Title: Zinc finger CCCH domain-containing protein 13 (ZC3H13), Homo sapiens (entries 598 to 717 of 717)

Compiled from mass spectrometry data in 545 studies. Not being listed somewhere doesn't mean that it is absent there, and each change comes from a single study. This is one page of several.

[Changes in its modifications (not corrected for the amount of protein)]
S318 phosphorylation (Q5T200): MRTX1257 (24 h) vs DMSO, in human MIA PaCa-2 pancreatic cancer cells: 1.8× higher (n=4)
S318 phosphorylation (Q5T200): differentiated adipocytes (solvent) vs preadipocytes, in differentiated human SGBS adipocytes at day 12 vs human SGBS preadipocytes: quantified only in solvent (n=4)
S318 phosphorylation (Q5T200): LB-100 (4 µM, 12 h) vs untreated, in human SW-480 colorectal adenocarcinoma cells: 1.6× lower (n=4)
S318 and/or S325 phosphorylation (Q5T200): okadaic acid vs untreated, in human retinal pigment epithelial cells: 1.5× lower (n=3)
S325 phosphorylation (Q5T200): CT45 siRNA vs control siRNA, carboplatin, in human 59M ovarian cancer cells: 1.6× higher (n=4)
S325 phosphorylation (Q5T200): monkeypox virus infection (24 h) vs mock, in human foreskin fibroblast HFF-1 cells: 1.7× lower (n=5)
S325 phosphorylation (Q5T200): DYRK1B-SFB overexpression (doxycycline, 36 h) vs DYRK1B control line, in human RPE1 epithelial cells: 1.5× higher (n=2)
S325 phosphorylation (Q5T200): 2 µM rosiglitazone vs solvent control, in differentiated human SGBS adipocytes at day 12: 1.5× lower (n=4)
S325 phosphorylation (Q5T200): LB-100 (4 µM, 12 h) vs untreated, in human SW-480 colorectal adenocarcinoma cells: 1.7× lower (n=4)
S325 phosphorylation (Q5T200): MRTX1257 (72 h) vs DMSO, in human SW837 colorectal cancer cells: 3.4× higher (n=4)
S325 phosphorylation (Q5T200): hypoxia and glucose deprivation vs normoxia and glucose-replete, in human T24 bladder cancer cells: 2.1× higher (n=3)
S346 phosphorylation (Q5T200): 10% serum (10 min) vs untreated, in human cardiac myocytes (HCM) in culture: 2.6× lower (n=4)
S348 phosphorylation (Q5T200): 10% serum (10 min) vs untreated, in human cardiac myocytes (HCM) in culture: 2.6× lower (n=4)
S348 phosphorylation (Q5T200): monkeypox virus infection (12 h) vs mock, in human foreskin fibroblast HFF-1 cells: 5.5× higher (n=5)
S356 phosphorylation (Q5T200): 10% serum (10 min) vs untreated, in human HaCaT cells: 3.4× lower (n=4)
S370 phosphorylation (Q5T200): 10% serum (10 min) vs untreated, in human ML-1 cells: 4.8× lower (n=4)
S370 phosphorylation (Q5T200): cisplatin for 24 h vs untreated, V5-CT45 cells, in human OVCAR5 ovarian cancer cells: 2.9× higher (n=4)
S370 phosphorylation (Q5T200): okadaic acid vs untreated, in human retinal pigment epithelial cells: 1.3× lower (n=3)
S370 phosphorylation (Q5T200): DYRK1B-SFB overexpression (doxycycline, 36 h) vs DYRK1B control line, in human RPE1 epithelial cells: 2.1× higher (n=2)
S370 phosphorylation (Q5T200): LB-100 (4 µM, 12 h) vs untreated, in human SW-480 colorectal adenocarcinoma cells: 1.6× lower (n=4)
S372 phosphorylation (Q5T200): 10% serum (10 min) vs untreated, in human ML-1 cells: 4.9× lower (n=4)
S372 phosphorylation (Q5T200): cisplatin for 24 h vs untreated, V5 control cells, in human OVCAR5 ovarian cancer cells: 2.1× higher (n=4)
S372 phosphorylation (Q5T200): cisplatin for 24 h vs untreated, V5-CT45 cells, in human OVCAR5 ovarian cancer cells: 4.4× higher (n=4)
S372 phosphorylation (Q5T200): USP7 inhibitor (2 h) vs untreated, in human retinal pigment epithelial cells: 1.3× lower (n=3)
S372 phosphorylation (Q5T200): USP7 inhibitor (4 h) vs untreated, in human retinal pigment epithelial cells: 1.3× lower (n=2)
S372 phosphorylation (Q5T200): okadaic acid vs untreated, in human retinal pigment epithelial cells: 1.5× lower (n=3)
S372 phosphorylation (Q5T200): LB-100 (4 µM, 12 h) vs untreated, in human SW-480 colorectal adenocarcinoma cells: 1.6× lower (n=4)
S380 phosphorylation (Q5T200): DYRK1B-SFB overexpression (doxycycline, 36 h) vs DYRK1B control line, in human RPE1 epithelial cells: 2.1× higher (n=2)
S381 phosphorylation (Q5T200): cisplatin for 24 h vs untreated, V5-CT45 cells, in human OVCAR5 ovarian cancer cells: 2.7× higher (n=4)
S381 phosphorylation (Q5T200): LB-100 (4 µM, 12 h) vs untreated, in human SW-480 colorectal adenocarcinoma cells: 1.7× lower (n=4)
S387 phosphorylation (Q5T200): 30 min anti-IgM stimulation vs unstimulated, both with DMSO solvent, in human BL-2 Burkitt lymphoma cells: 1.5× lower (n=2)
S393 phosphorylation (Q5T200): 30 min anti-IgM stimulation vs unstimulated, both with DMSO solvent, in human BL-2 Burkitt lymphoma cells: 2× lower (n=2)
S407 phosphorylation (Q5T200): vvDD-IL2 vaccinia virus infection vs mock, in human PANC-1 pancreatic carcinoma cells: 1.8× higher (n=4)
S407 phosphorylation (Q5T200): 8 days vs 0 min of differentiation, in human pluripotent stem cells differentiating into cerebral organoids: 1.9× higher (n=4)
S409 phosphorylation (Q5T200): activation for 18 h vs unstimulated, in human Jurkat T cells: 1.7× lower (n=3)
S473 phosphorylation (Q5T200): 30 min anti-IgM stimulation vs unstimulated, both with DMSO solvent, in human BL-2 Burkitt lymphoma cells: 1.7× higher (n=2)
S473 phosphorylation (Q5T200): vvDD-IL2 vaccinia virus infection vs mock, in human PANC-1 pancreatic carcinoma cells: 1.7× higher (n=4)
S486 phosphorylation (Q5T200): vvDD-IL2 vaccinia virus infection vs mock, in human PANC-1 pancreatic carcinoma cells: 1.4× higher (n=4)
S620 phosphorylation (Q5T200): vvDD-IL2 vaccinia virus infection vs mock, in human PANC-1 pancreatic carcinoma cells: 1.4× higher (n=4)
S621 phosphorylation (Q5T200): kinase-dead DYRK1A(K188R)-SFB vs wild-type DYRK1A-SFB overexpression, in human RPE-1 retinal pigment epithelial cells: 1.6× lower (n=4)
S64 phosphorylation (Q5T200): hypoxia and glucose deprivation vs normoxia and glucose-replete, in human 5637 bladder cancer cells: 2.9× lower (n=3)
S64 phosphorylation (Q5T200): MRTX1257 (24 h) vs DMSO, in human NCI-H358 lung cancer cells: 1.4× lower (n=4)
S64 phosphorylation (Q5T200): Salmonella infection (30 min) vs uninfected, in human HCT116 cells: 2.6× lower (n=3)
S64 phosphorylation (Q5T200): MRTX1257 (24 h) vs DMSO, in human MIA PaCa-2 pancreatic cancer cells: 2.1× lower (n=4)
S64 phosphorylation (Q5T200): 10% serum (10 min) vs untreated, in human MIA PaCa-2 cells: 1.9× lower (n=4)
S64 phosphorylation (Q5T200): vvDD-IL2 vaccinia virus infection vs mock, in human PANC-1 pancreatic carcinoma cells: 1.5× lower (n=4)
S64 phosphorylation (Q5T200): copanlisib plus subasumstat (24 h) vs vehicle control (24 h), in human pancreatic ductal adenocarcinoma cells: 1.6× lower (n=3)
S64 phosphorylation (Q5T200): okadaic acid vs untreated, in human retinal pigment epithelial cells: 1.4× lower (n=3)
S64 phosphorylation (Q5T200): DYRK1A(WT)-SFB overexpression vs parental, in human RPE-1 retinal pigment epithelial cells: 2× lower (n=4)
S64 phosphorylation (Q5T200): kinase-dead DYRK1A(K188R)-SFB vs wild-type DYRK1A-SFB overexpression, in human RPE-1 retinal pigment epithelial cells: 1.8× higher (n=4)
S64 phosphorylation (Q5T200): 8 days vs 0 min of differentiation, in human pluripotent stem cells differentiating into cerebral organoids: 1.4× lower (n=4)
S77 phosphorylation (Q5T200): okadaic acid vs untreated, in human retinal pigment epithelial cells: 1.5× lower (n=3)
S831 phosphorylation (Q5T200): 10% serum (10 min) vs untreated, in human HaCaT cells: 12× lower (n=4)
S831 and/or S833 phosphorylation (Q5T200): cisplatin for 24 h vs untreated, V5-CT45 cells, in human OVCAR5 ovarian cancer cells: quantified only in CT45 cisplatin 24h (n=4)
S831 and/or S833 and/or S837 phosphorylation (Q5T200): CT45 siRNA vs control siRNA, untreated, in human 59M ovarian cancer cells: 2.1× higher (n=4)
S831 and/or S833 and/or S837 phosphorylation (Q5T200): CT45 siRNA vs control siRNA, carboplatin, in human 59M ovarian cancer cells: 2× higher (n=4)
S831 and/or S833 and/or S837 phosphorylation (Q5T200): activation for 6 h vs unstimulated, in human Jurkat T cells: 1.6× higher (n=3)
S845 phosphorylation (Q5T200): MRTX1257 (72 h) vs DMSO, in human SW837 colorectal cancer cells: 1.6× higher (n=4)
S845 and/or S848 and/or S853 phosphorylation (Q5T200): LB-100 (4 µM, 12 h) vs untreated, in human SW-480 colorectal adenocarcinoma cells: 1.8× lower (n=4)
S848 phosphorylation (Q5T200): MRTX1257 (24 h) vs DMSO, in human SW837 colorectal cancer cells: 1.7× higher (n=4)
S848 and/or S853 phosphorylation (Q5T200): okadaic acid vs untreated, in human retinal pigment epithelial cells: 1.3× lower (n=3)
S865 phosphorylation (Q5T200): 30 min anti-IgM stimulation vs unstimulated, both with DMSO solvent, in human BL-2 Burkitt lymphoma cells: 1.5× higher (n=2)
S873 phosphorylation (Q5T200): HBSS starvation (1 h) vs fed DMEM, in human A549 cells: 3.1× higher (n=6)
S873 phosphorylation (Q5T200): Salmonella infection (2 h) vs uninfected, in human HCT116 cells: 1.6× higher (n=3)
S873 phosphorylation (Q5T200): copanlisib (24 h) vs vehicle control (24 h), in human pancreatic ductal adenocarcinoma cells: 1.8× higher (n=3)
S873 phosphorylation (Q5T200): copanlisib plus subasumstat (24 h) vs vehicle control (24 h), in human pancreatic ductal adenocarcinoma cells: 1.8× higher (n=3)
S875 phosphorylation (Q5T200): CT45 siRNA vs control siRNA, untreated, in human 59M ovarian cancer cells: 1.9× higher (n=4)
S875 phosphorylation (Q5T200): PIM3 overexpression vs control, in human liver cancer cells: 2.5× lower (n=3)
S875 phosphorylation (Q5T200): cisplatin for 24 h vs untreated, V5-CT45 cells, in human OVCAR5 ovarian cancer cells: 1.7× higher (n=4)
S875 phosphorylation (Q5T200): USP7 inhibitor (2 h) vs untreated, in human retinal pigment epithelial cells: 1.8× lower (n=3)
S875 phosphorylation (Q5T200): USP7 inhibitor (4 h) vs untreated, in human retinal pigment epithelial cells: 1.9× lower (n=2)
S875 phosphorylation (Q5T200): okadaic acid vs untreated, in human retinal pigment epithelial cells: 1.3× lower (n=3)
S875 phosphorylation (Q5T200): DYRK1B-SFB overexpression (doxycycline, 36 h) vs DYRK1B control line, in human RPE1 epithelial cells: 1.3× lower (n=2)
S875 phosphorylation (Q5T200): differentiated adipocytes (solvent) vs preadipocytes, in differentiated human SGBS adipocytes at day 12 vs human SGBS preadipocytes: 2.4× lower (n=4)
S875 phosphorylation (Q5T200): LB-100 (4 µM, 12 h) vs untreated, in human SW-480 colorectal adenocarcinoma cells: 1.9× lower (n=4)
S877 phosphorylation (Q5T200): CT45 siRNA vs control siRNA, untreated, in human 59M ovarian cancer cells: 2× higher (n=4)
S877 phosphorylation (Q5T200): cisplatin for 24 h vs untreated, V5-CT45 cells, in human OVCAR5 ovarian cancer cells: 2.2× lower (n=4)
S877 phosphorylation (Q5T200): USP7 inhibitor (2 h) vs untreated, in human retinal pigment epithelial cells: 1.4× lower (n=3)
S877 phosphorylation (Q5T200): USP7 inhibitor (4 h) vs untreated, in human retinal pigment epithelial cells: 1.4× lower (n=2)
S877 phosphorylation (Q5T200): okadaic acid vs untreated, in human retinal pigment epithelial cells: 1.5× lower (n=3)
S877 phosphorylation (Q5T200): DYRK1A(WT)-SFB overexpression vs parental, in human RPE-1 retinal pigment epithelial cells: 1.4× higher (n=4)
S877 phosphorylation (Q5T200): kinase-dead DYRK1A(K188R)-SFB vs wild-type DYRK1A-SFB overexpression, in human RPE-1 retinal pigment epithelial cells: 1.4× lower (n=4)
S877 phosphorylation (Q5T200): 2 µM rosiglitazone vs solvent control, in differentiated human SGBS adipocytes at day 12: 1.5× higher (n=4)
S877 phosphorylation (Q5T200): differentiated adipocytes (solvent) vs preadipocytes, in differentiated human SGBS adipocytes at day 12 vs human SGBS preadipocytes: 3× lower (n=4)
S877 phosphorylation (Q5T200): LB-100 (4 µM, 12 h) vs untreated, in human SW-480 colorectal adenocarcinoma cells: 1.8× lower (n=4)
S943 phosphorylation (Q5T200): activation for 18 h vs unstimulated, in human Jurkat T cells: 1.7× lower (n=3)
S986 phosphorylation (Q5T200): MRTX1257 (24 h) vs DMSO, in human NCI-H358 lung cancer cells: 1.7× higher (n=4)
S986 phosphorylation (Q5T200): MRTX1257 (24 h) vs DMSO, in human MIA PaCa-2 pancreatic cancer cells: 1.5× higher (n=4)
S986 phosphorylation (Q5T200): DYRK1B-SFB overexpression (doxycycline, 36 h) vs DYRK1B control line, in human RPE1 epithelial cells: 1.4× lower (n=2)
S986 phosphorylation (Q5T200): DYRK1A(WT)-SFB overexpression vs parental, in human RPE-1 retinal pigment epithelial cells: 1.4× lower (n=4)
S986 phosphorylation (Q5T200): differentiated adipocytes (solvent) vs preadipocytes, in differentiated human SGBS adipocytes at day 12 vs human SGBS preadipocytes: 2.6× lower (n=4)
S986 phosphorylation (Q5T200): LB-100 (4 µM, 12 h) vs untreated, in human SW-480 colorectal adenocarcinoma cells: 2.9× lower (n=4)
S993 phosphorylation (Q5T200): MRTX1257 (24 h) vs DMSO, in human NCI-H358 lung cancer cells: 2.1× lower (n=4)
S993 phosphorylation (Q5T200): activation for 18 h vs unstimulated, in human Jurkat T cells: 4.1× higher (n=3)
S993 phosphorylation (Q5T200): MRTX1257 (24 h) vs DMSO, in human MIA PaCa-2 pancreatic cancer cells: 1.6× lower (n=4)
S993 phosphorylation (Q5T200): okadaic acid vs untreated, in human retinal pigment epithelial cells: 1.6× lower (n=3)
S993 phosphorylation (Q5T200): DYRK1B-SFB overexpression (doxycycline, 36 h) vs DYRK1B control line, in human RPE1 epithelial cells: 1.9× lower (n=2)
S993 phosphorylation (Q5T200): differentiated adipocytes (solvent) vs preadipocytes, in differentiated human SGBS adipocytes at day 12 vs human SGBS preadipocytes: 2.4× lower (n=4)
S993 phosphorylation (Q5T200): LB-100 (4 µM, 12 h) vs untreated, in human SW-480 colorectal adenocarcinoma cells: 1.7× lower (n=4)
S993 phosphorylation (Q5T200): MRTX1257 (24 h) vs DMSO, in human SW837 colorectal cancer cells: 1.3× lower (n=4)
T1238 phosphorylation (Q5T200): USP7 inhibitor (2 h) vs untreated, in human retinal pigment epithelial cells: 1.3× higher (n=3)
T1238 phosphorylation (Q5T200): USP7 inhibitor (4 h) vs untreated, in human retinal pigment epithelial cells: 1.6× higher (n=2)
T134 phosphorylation (Q5T200): LB-100 (4 µM, 12 h) vs untreated, in human SW-480 colorectal adenocarcinoma cells: 1.8× lower (n=4)
T237 phosphorylation (Q5T200): HBSS starvation (1 h) vs fed DMEM, in human A549 cells: 3.9× higher (n=6)
T237 phosphorylation (Q5T200): 30 min anti-IgM stimulation vs unstimulated, both with DMSO solvent, in human BL-2 Burkitt lymphoma cells: 1.9× higher (n=2)
T237 phosphorylation (Q5T200): copanlisib plus subasumstat (24 h) vs vehicle control (24 h), in human pancreatic ductal adenocarcinoma cells: 1.7× higher (n=3)
T237 and/or S238 phosphorylation (Q5T200): okadaic acid vs untreated, in human retinal pigment epithelial cells: 2.2× higher (n=3)
T263 phosphorylation (Q5T200): MRTX1257 (24 h) vs DMSO, in human MIA PaCa-2 pancreatic cancer cells: 1.5× higher (n=4)
T263 phosphorylation (Q5T200): cisplatin for 24 h vs untreated, V5 control cells, in human OVCAR5 ovarian cancer cells: 1.7× higher (n=4)
T263 and/or S265 phosphorylation (Q5T200): PIM3 overexpression vs control, in human liver cancer cells: 1.9× lower (n=3)
T263 and/or S265 phosphorylation (Q5T200): okadaic acid vs untreated, in human retinal pigment epithelial cells: 1.3× lower (n=3)
T263 and/or S265 phosphorylation (Q5T200): 2 µM rosiglitazone vs solvent control, in differentiated human SGBS adipocytes at day 12: 1.7× higher (n=4)
T263 and/or S265 phosphorylation (Q5T200): differentiated adipocytes (solvent) vs preadipocytes, in differentiated human SGBS adipocytes at day 12 vs human SGBS preadipocytes: 2.3× lower (n=4)
T317 phosphorylation (Q5T200): PIM3 overexpression vs control, in human liver cancer cells: 2.5× lower (n=3)
T317 phosphorylation (Q5T200): SCF (30 min) vs untreated, in human skin-derived mast cells cultured from skin: 1.5× lower (n=3)
T317 phosphorylation (Q5T200): SCF (30 min) vs untreated, in human skin-derived mast cells cultured from foreskin tissue: 1.5× lower (n=3)
T354 phosphorylation (Q5T200): 10% serum (10 min) vs untreated, in human HaCaT cells: 3.4× lower (n=4)
T354 and/or S356 phosphorylation (Q5T200): LB-100 (4 µM, 12 h) vs untreated, in human SW-480 colorectal adenocarcinoma cells: 1.6× lower (n=4)
T82 phosphorylation (Q5T200): 2 µM rosiglitazone vs solvent control, in differentiated human SGBS adipocytes at day 12: 2× lower (n=4)
Y851 phosphorylation (Q5T200): okadaic acid vs untreated, in human retinal pigment epithelial cells: 1.5× lower (n=3)